**PC O-16:2_22:5**

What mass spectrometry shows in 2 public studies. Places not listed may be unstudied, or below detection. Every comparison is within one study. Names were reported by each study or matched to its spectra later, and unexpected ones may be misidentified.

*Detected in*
  bone marrow-derived macrophages (Mus musculus)	1 study
  blood serum (Rattus norvegicus)	1 study

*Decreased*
  bone marrow-derived macrophages from mice | LPS plus IFNγ vs untreated | 2.8-fold (n=4)